== arx-3 (Actin-related protein 2/3 complex subunit) in Caenorhabditis elegans ==

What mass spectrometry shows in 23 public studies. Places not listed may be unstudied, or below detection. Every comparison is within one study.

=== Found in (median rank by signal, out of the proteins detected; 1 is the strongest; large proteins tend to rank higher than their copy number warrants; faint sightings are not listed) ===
  whole animal; rank 1200 of 4700 (4 studies, 1100 to 1300)
  embryo; rank 790 of 1900 (1 study)
  whole body; rank 1600 of 4900 (6 studies, 740 to 2300)
  young adult; rank 1800 of 5200 (2 studies, 1600 to 1900)
  whole organism; rank 1700 of 4100 (6 studies, 990 to 2000)
  gonad; rank 1300 of 2500 (1 study)
  intestine; rank 1400 of 2100 (1 study)
  dauer larva; rank 1800 of 3100 (1 study)

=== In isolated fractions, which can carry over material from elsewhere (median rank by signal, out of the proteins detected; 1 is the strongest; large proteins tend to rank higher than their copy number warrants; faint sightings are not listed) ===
  whole-animal lysate, soluble fraction; rank 1000 of 4000 (1 study)
  whole animal, insoluble fraction; rank 1100 of 3900 (1 study)

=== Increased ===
  added Hsp16.2 vs no added chaperone [insoluble fraction of lysate from non-synchronized hsp-17 deletion Caenorhabditis elegans heated at 37 °C]: 2.7× (n=4)
  added Sip1 vs no added chaperone [insoluble fraction of lysate from non-synchronized hsp-17 deletion Caenorhabditis elegans heated at 37 °C]: 2.7× (n=4)